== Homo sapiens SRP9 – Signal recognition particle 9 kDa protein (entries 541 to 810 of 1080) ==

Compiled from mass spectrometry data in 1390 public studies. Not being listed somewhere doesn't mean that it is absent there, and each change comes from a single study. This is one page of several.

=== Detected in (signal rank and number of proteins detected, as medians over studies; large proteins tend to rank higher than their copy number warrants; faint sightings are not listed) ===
- dental pulp	no. 530 of 870 (1 study)
- Calu-3 cells (Homo sapiens with Severe acute respiratory syndrome coronavirus 2)	no. 1600 of 7400 (4 studies, 1400 to 2600)
- right atrial appendage	no. 1100 of 3900 (1 study)
- dental pulp stem cells	no. 1200 of 4400 (1 study)
- embryoid bodies	no. 1500 of 7200 (1 study)
- NT2-D1 cells	no. 1300 of 4800 (1 study)
- BPH1 cells	no. 730 of 1600 (1 study)
- pancreatic stellate cells	no. 940 of 2600 (2 studies, 470 to 1400)
- KM12L4a cells	no. 1400 of 5600 (1 study)
- OMM2.3 cells	no. 1100 of 3300 (1 study)
- retinal pigment epithelium	no. 1600 of 7100 (1 study)
- RC-K8 cells	no. 1600 of 7800 (1 study)
- OCI-Ly1 cells	no. 1600 of 7900 (1 study)
- placenta	no. 740 of 1600 (3 studies, 510 to 1600)
- A431/CCKBR cells	no. 1100 of 3500 (1 study)
- SGBS preadipocytes	no. 950 of 2600 (1 study)
- NB1 cells	no. 1700 of 8300 (2 studies)
- Purkinje cells	no. 1100 of 3400 (1 study)
- giant cell tumor of bone cells	no. 1600 of 7000 (1 study)
- skull	no. 1200 of 4200 (2 studies, 800 to 1600)
- pleura	no. 1400 of 5500 (1 study)
- medulla oblongata	no. 1000 of 2900 (1 study)
- podocytes	no. 970 of 2700 (2 studies, 860 to 1100)
- myoblasts	no. 1100 of 3400 (1 study)
- THP-1 cells (Homo sapiens with Mycobacterium marinum)	no. 1000 of 3100 (1 study)
- bronchial epithelial cells (Homo sapiens with Severe acute respiratory syndrome coronavirus 2)	no. 1400 of 5400 (1 study)
- meningioma	no. 680 of 1300 (2 studies, 280 to 1100)
- skin	no. 1100 of 3400 (9 studies, middle half 980 to 1200)
- HFF-1 cells (Homo sapiens with Human betaherpesvirus 5)	no. 1400 of 5100 (1 study)
- MDA-MB-231-LM2 cells	no. 1400 of 5600 (1 study)
- LS1034 cells	no. 1700 of 7900 (1 study)
- HFFF-TERT fibroblasts (Homo sapiens with Vaccinia virus)	no. 1600 of 6900 (2 studies, 1300 to 1900)
- Caco-2 cells (Homo sapiens with Severe acute respiratory syndrome coronavirus 2)	no. 1400 of 5100 (4 studies, 880 to 1800)
- ovarian carcinoma	no. 1300 of 4400 (1 study)
- hepatic progenitor cells	no. 1100 of 3400 (1 study)
- Hs 578T cells	no. 1400 of 5600 (2 studies, 1200 to 1700)
- germinal vesicle oocytes	no. 1500 of 6000 (1 study)
- H1975 cells	no. 1100 of 3000 (1 study)
- colon	no. 1300 of 4300 (8 studies, middle half 880 to 1700)
- Caco-2 cells	no. 1400 of 4900 (6 studies, 1100 to 1700)
- liver sinusoidal endothelial cells	no. 1600 of 6800 (1 study)
- NCI-H1568 cells	no. 1600 of 7200 (1 study)
- HFE cells	no. 800 of 1700 (1 study)
- breast tumor	no. 1300 of 4400 (6 studies, 680 to 1800)
- MKN cells	no. 930 of 2200 (1 study)
- prefrontal cortex	no. 1800 of 8500 (1 study)
- hepatocyte-like cells	no. 1200 of 3300 (1 study)
- urinary bladder	no. 1400 of 4600 (1 study)
- C3A cells	no. 1200 of 3400 (1 study)
- myoblasts (Homo sapiens with Zika virus)	no. 1200 of 3300 (1 study)
- SW480 and SW620 cells	no. 1200 of 3700 (1 study)
- NUGC cells	no. 970 of 2200 (1 study)
- A-498 cells	no. 1500 of 5300 (2 studies, 1200 to 1800)
- GP2d cells	no. 1600 of 6200 (1 study)
- pancreatic cancer cell lines	no. 1200 of 3500 (1 study)
- temporal artery	no. 1300 of 4200 (1 study)
- ovarian clear cell carcinoma cells	no. 1600 of 6100 (1 study)
- HFF-1 cells (Homo sapiens with Monkeypox virus)	no. 1100 of 3000 (1 study)
- trophectoderm stem cells	no. 1100 of 3000 (1 study)
- tonsil	no. 1200 of 3600 (2 studies, 890 to 1600)
- osteoblasts	no. 1800 of 7100 (1 study)
- SiHa cells	no. 790 of 1400 (1 study)
- pancreatic ductal adenocarcinoma cells	no. 790 of 1400 (1 study)
- myotubes	no. 1300 of 3700 (2 studies, 670 to 1900)
- SUIT-2 cells	no. 1000 of 2300 (2 studies, 730 to 1300)
- liver	no. 1500 of 4800 (17 studies, middle half 1300 to 2100)
- bronchial epithelial cells (Homo sapiens with Severe acute respiratory syndrome-related coronavirus)	no. 1500 of 5400 (1 study)
- H4 neuroglioma cells	no. 1200 of 3500 (1 study)
- T24 cells	no. 1400 of 4400 (4 studies, 440 to 2400)
- pancreatic islets	no. 1400 of 4700 (3 studies, 1200 to 1500)
- oral squamous cell carcinoma	no. 1400 of 4600 (1 study)
- olfactory mucosa	no. 1200 of 3300 (1 study)
- colorectal adenoma	no. 1500 of 5200 (2 studies, 1100 to 2000)
- macrophages	no. 1300 of 3900 (1 study)
- exocrine pancreas parenchyma	no. 1600 of 5900 (1 study)
- limbal epithelial stem cells	no. 1400 of 4100 (1 study)
- MRC-5 cells	no. 1500 of 4700 (2 studies, 950 to 2000)
- CD8+ T cell clones	no. 1100 of 2800 (1 study)
- cerebellum	no. 1300 of 3700 (5 studies, 710 to 1900)
- hepatocyte spheroids	no. 1200 of 3200 (3 studies, 1100 to 1500)
- SQ20B cells	no. 1200 of 3200 (1 study)
- left atrium	no. 1600 of 5300 (1 study)
- motor cortex	no. 1200 of 3000 (1 study)
- fibroblastic foci	no. 1100 of 2700 (1 study)
- ERα-CALUX cells	no. 1500 of 4700 (1 study)
- HFE145 cells	no. 1100 of 2400 (1 study)
- Hs 766T cells	no. 1100 of 2400 (2 studies, 890 to 1300)
- Huh7 cells (Homo sapiens with SARS coronavirus)	no. 1800 of 6500 (1 study)
- bone marrow mesenchymal stromal cells	no. 1500 of 4800 (2 studies, 1300 to 1800)
- myocardium	no. 1700 of 6000 (1 study)
- MDA-MB-468 cells	no. 1700 of 5600 (5 studies, 1100 to 2400)
- H226 cells	no. 1200 of 3100 (1 study)
- HK-2 cells	no. 1500 of 4600 (2 studies, 1100 to 1900)
- valve interstitial cells	no. 1900 of 7600 (1 study)
- BT-549 cells	no. 1700 of 5900 (4 studies, 780 to 2700)
- LNCaP-abl cells	no. 980 of 1900 (1 study)
- BxPC-3 cells	no. 1100 of 2400 (1 study)
- ReN-derived astrocytes	no. 1100 of 2300 (1 study)
- C-28/I2 cells	no. 1400 of 3800 (1 study)
- jejunal enterocytes	no. 1800 of 6200 (1 study)
- OECM-1 cells	no. 1900 of 6700 (1 study)
- iPS cells	no. 1400 of 3800 (4 studies, 1300 to 1600)
- interventricular septum	no. 1700 of 5400 (1 study)
- intracellular in epithelial cells (Pseudomonas aeruginosa with Homo sapiens)	no. 1500 of 4200 (1 study)
- mammary epithelial and breast cancer cell lines	no. 1500 of 4300 (1 study)
- SF188 cells	no. 1200 of 2800 (1 study)
- kidney cortex	no. 1600 of 4600 (2 studies, 1500 to 1700)
- metastatic pancreatic ductal adenocarcinoma tumor	no. 2000 of 7000 (1 study)
- 3D bone model	no. 1400 of 3300 (1 study)
- subcutaneous adipose tissue	no. 1600 of 4800 (2 studies, 1200 to 2100)
- right atrium	no. 1700 of 5200 (2 studies, 1500 to 2000)
- skeletal muscle myotubes	no. 1400 of 3400 (2 studies, 1100 to 1700)
- LX-2 cells	no. 2000 of 7300 (2 studies, 1200 to 2900)
- LM2 cells	no. 2000 of 7400 (1 study)
- cardiac fibroblasts	no. 1300 of 3200 (2 studies, 1000 to 1600)
- parietal cortex	no. 1400 of 3700 (1 study)
- MUTZ-3 cells	no. 1500 of 4200 (1 study)
- uterine fluid	no. 1200 of 2400 (1 study)
- 451Lu cells	no. 1500 of 4000 (1 study)
- bone marrow mesenchymal stem cells	no. 1800 of 5500 (2 studies, 1500 to 2100)
- heart left ventricle	no. 1800 of 5500 (3 studies, 1600 to 2500)
- iPSC-derived macrophages	no. 1600 of 4500 (4 studies, 1500 to 4300)
- terminal ileum	no. 950 of 1500 (1 study)
- placental villi	no. 1400 of 3200 (1 study)
- NUGC-4 cells	no. 1200 of 2300 (1 study)
- colon mucosa	no. 1500 of 3700 (4 studies, 1100 to 1700)
- epidermis	no. 1100 of 1900 (1 study)
- glomeruli	no. 1500 of 3800 (2 studies, 1000 to 2000)
- skin mast cells	no. 1300 of 2900 (1 study)
- peripheral blood mononuclear cells	no. 2000 of 6300 (3 studies, 480 to 2400)
- endometrial stromal cells	no. 880 of 1300 (1 study)
- cartilage chondrocytes	no. 1400 of 3100 (1 study)
- stem cell-derived cerebral organoids	no. 1900 of 5600 (1 study)
- adipose tissue mast cells	no. 1400 of 3000 (1 study)
- placental villi (Homo sapiens with Zika virus)	no. 1400 of 3200 (1 study)
- WPMY-1 cells	no. 1400 of 3100 (1 study)
- left ventricle	no. 1800 of 5000 (5 studies, 1200 to 2100)
- proximal tubular epithelial cells	no. 2000 of 6400 (1 study)
- skeletal muscle	no. 1300 of 2700 (9 studies, middle half 1100 to 1400)
- pancreas	no. 1500 of 3600 (6 studies, 570 to 2800)
- SCC61 cells	no. 1500 of 3300 (1 study)
- lymphoblastoid cells	no. 1500 of 3600 (2 studies, 1400 to 1700)
- KBM-7 cells	no. 2200 of 7500 (1 study)
- midbrain organoids	no. 2000 of 6300 (1 study)
- brown adipocytes	no. 1400 of 3100 (1 study)
- femoral artery	no. 1600 of 3600 (1 study)
- A673 cells	no. 2000 of 5900 (2 studies, 1200 to 2700)
- differentiated neurons	no. 1500 of 3200 (1 study)
- pancreatic tumor epithelium	no. 1500 of 3200 (1 study)
- prostate tumor xenograft	no. 1000 of 1500 (1 study)
- amnion	no. 1200 of 2100 (1 study)
- occipital artery	no. 1700 of 4200 (1 study)
- honeycomb cyst airway	no. 1600 of 3500 (1 study)
- MRC-5 cells (Homo sapiens with Simian adenovirus Y25 with Severe acute respiratory syndrome coronavirus 2)	no. 2000 of 5900 (1 study)
- foreskin fibroblasts	no. 1400 of 3000 (3 studies, 1400 to 2600)
- tear fluid	no. 1500 of 3100 (3 studies, 1300 to 1600)
- spleen	no. 1500 of 3200 (1 study)
- Calu-3 cells	no. 2300 of 7400 (2 studies, 2100 to 2500)
- drain fluid	no. 1000 of 1500 (1 study)
- perirhinal cortex	no. 1900 of 4900 (1 study)
- Huh7 cells (Homo sapiens with MERS coronavirus)	no. 2200 of 6900 (1 study)
- blastocyst	no. 2100 of 5800 (1 study)
- hepatocytes	no. 1600 of 3500 (7 studies, 940 to 2200)
- naive pluripotent stem cells	no. 1800 of 4300 (1 study)
- glomerulus	no. 1200 of 1800 (2 studies, 1100 to 1200)
- brain	no. 1900 of 4900 (4 studies, 1100 to 2400)
- sonicate fluid	no. 1400 of 2700 (1 study)
- cerebral cortex	no. 2100 of 5600 (3 studies, 1400 to 4500)
- coronary artery smooth muscle cells	no. 1700 of 3600 (2 studies, 1400 to 1900)
- hippocampus	no. 1800 of 4100 (1 study)
- iPSC-derived cardioids	no. 1900 of 4600 (1 study)
- ileum	no. 1700 of 3500 (1 study)
- intermediate monocytes	no. 1800 of 4100 (1 study)
- CHME3 cells	no. 1800 of 3800 (1 study)
- pancreatic β-like cell spheroids	no. 1400 of 2400 (1 study)
- white matter	no. 1700 of 3600 (3 studies, 950 to 2800)
- bronchoalveolar lavage fluid	no. 1600 of 3300 (2 studies, 990 to 2300)
- cultured breast cell line	no. 2400 of 6900 (1 study)
- Mast97 cells	no. 2700 of 8700 (1 study)
- JSQ-3 cells	no. 1700 of 3300 (1 study)
- olfactory bulb	no. 1700 of 3300 (1 study)
- ABC-1 cells	no. 1700 of 3300 (1 study)
- A549 cells (Homo sapiens with Human adenovirus C serotype 5)	no. 2200 of 5600 (1 study)
- HepAD38 cells	no. 1900 of 4400 (1 study)
- glioblastoma stem cells	no. 1700 of 3400 (1 study)
- heart	no. 1900 of 4200 (3 studies, 1100 to 2200)
- RD cells (Homo sapiens with Enterovirus A71)	no. 1500 of 2600 (1 study)
- pancreatic stroma	no. 2200 of 5300 (1 study)
- epithelium overlying fibroblastic foci	no. 1500 of 2500 (1 study)
- carotid atherosclerotic plaque	no. 2000 of 4400 (1 study)
- sperm	no. 2100 of 5000 (3 studies, 2000 to 5800)
- MKN45 cells	no. 1500 of 2400 (1 study)
- acute myeloid leukemia cells	no. 2000 of 4300 (1 study)
- kidney tubules	no. 2100 of 5000 (1 study)
- organotypic epidermis	no. 2500 of 6700 (1 study)
- LNCaP AI cells	no. 2500 of 6700 (1 study)
- iris	no. 1600 of 2800 (1 study)
- MAST109 cells	no. 2800 of 8700 (1 study)
- stem cell-derived cardiomyocyte aggregates	no. 1900 of 4000 (1 study)
- KCNR cells	no. 2800 of 8700 (1 study)
- NCI-H292 cells	no. 1400 of 2000 (1 study)
- sputum	no. 1600 of 2600 (1 study)
- SW48 cells	no. 1800 of 3400 (1 study)
- soleus muscle	no. 2100 of 4700 (2 studies, 2000 to 2300)
- temporal lobe	no. 1900 of 3800 (1 study)
- H1944 cells	no. 1600 of 2700 (1 study)
- liver spheroids	no. 2400 of 5900 (1 study)
- urothelial tumor cells	no. 1900 of 3700 (1 study)
- SCaBER cells	no. 2400 of 5400 (1 study)
- kidney tubulointerstitium	no. 2700 of 6800 (1 study)
- RERF-LC-KJ cells	no. 1900 of 3300 (1 study)
- frontal cortex	no. 2000 of 3700 (5 studies, 940 to 2200)
- intestinal epithelial cell monolayers	no. 2400 of 5500 (1 study)
- dentate gyrus	no. 2300 of 4900 (1 study)
- paraganglioma	no. 2000 of 3500 (1 study)
- PC-3 and PC-3M cells	no. 1700 of 2600 (1 study)
- breast cell lines	no. 1600 of 2300 (1 study)
- meninges	no. 1900 of 3100 (1 study)
- NCI-H929 cells	no. 3100 of 8500 (1 study)
- internal thoracic artery endothelial cells	no. 1900 of 3000 (1 study)
- EGI-1 cells	no. 2600 of 5800 (1 study)
- temporal cortex	no. 2500 of 5300 (1 study)
- hippocampal graft (Homo sapiens with Mus musculus)	no. 3000 of 7600 (1 study)
- colon submucosa/wall	no. 1900 of 3000 (1 study)
- urothelial tumoroids	no. 2100 of 3800 (1 study)
- UPMD2 cells	no. 1900 of 3200 (1 study)
- thoracic aorta	no. 2900 of 6800 (1 study)
- NCH82 cells	no. 1800 of 2600 (1 study)
- cervical squamous cell carcinoma cells	no. 2800 of 6300 (1 study)
- hepatic stellate cells	no. 2800 of 6400 (1 study)
- substantia nigra	no. 2500 of 5000 (2 studies, 2100 to 2900)
- Tig120 fibroblasts	no. 2200 of 3500 (1 study)
- pheochromocytoma cells	no. 2300 of 3600 (1 study)
- testis	no. 3000 of 5700 (1 study)
- placenta barrier model	no. 3300 of 7000 (1 study)
- premotor cortex	no. 2500 of 3700 (1 study)
- brainstem	no. 2700 of 4000 (1 study)
- GSC456 glioblastoma stem cells	no. 3700 of 7000 (1 study)
- kidney tubular epithelial cells	no. 4400 of 9200 (1 study)
- entorhinal cortex	no. 3300 of 4800 (1 study)
- patient-derived tumoroids	no. 4200 of 6600 (1 study)
- JJN-3 cells	no. 4800 of 8400 (1 study)
- TIG-3 cells	no. 4400 of 6700 (1 study)

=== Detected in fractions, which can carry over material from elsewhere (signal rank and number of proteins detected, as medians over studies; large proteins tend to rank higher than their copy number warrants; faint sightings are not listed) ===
- neuroblastoma tumoroids, culture medium	no. 95 of 1200 (1 study)
- NGP cells, plasma membrane	no. 230 of 5500 (1 study)
- iPSC-derived cardiac fibroblast matrix, decellularized extracellular matrix	no. 240 of 5700 (1 study)
- IMR-90 cells, soluble fraction	no. 320 of 7100 (1 study)
- SH-SY5Y cells, plasma membrane	no. 260 of 4600 (1 study)
- NLF cells, plasma membrane	no. 250 of 4300 (1 study)
- SK-MEL-147 cells, extracellular vesicles	no. 98 of 500 (1 study)
- SK-N-AS cells, plasma membrane	no. 300 of 4400 (1 study)
- HEK293 cells, Sarkosyl-soluble fraction	no. 280 of 3300 (1 study)
- Huh7 cells, polysomes (Homo sapiens with Dengue virus)	no. 150 of 880 (1 study)
- HEK293 cells, nucleoplasm	no. 320 of 3700 (2 studies, 170 to 470)
- NB-EBC1 cells, plasma membrane	no. 380 of 5000 (1 study)
- SK-N-BE(2)-C cells, plasma membrane	no. 380 of 4900 (1 study)
- Huh7 cells, polysomes	no. 170 of 990 (1 study)
- A549 cells, nucleus	no. 220 of 1500 (1 study)
- HD-MB03 cells, nucleus	no. 260 of 2200 (1 study)
- Huh7 cells, polysomes (Homo sapiens with Poliovirus)	no. 180 of 990 (1 study)
- Kelly cells, plasma membrane	no. 330 of 3400 (1 study)
- OE21 cells, culture medium	no. 200 of 1200 (1 study)
- MDA-MB-231 cells, nucleus	no. 400 of 4600 (1 study)
- engineered vascular tissue, soluble extract	no. 540 of 8100 (1 study)
- HAP1 cells, nucleus	no. 300 of 2400 (1 study)
- HEK293T cells, gel filtration complex fractions	no. 240 of 1500 (1 study)
- SU-DHL-5 cells, chromatin	no. 360 of 3400 (1 study)
- Huh7 cells, polysomes (Homo sapiens with Zika virus)	no. 200 of 960 (1 study)
- kidney organoids, cellular fraction	no. 430 of 4100 (1 study)
- U2OS cells, chromatin	no. 460 of 4400 (2 studies, 290 to 640)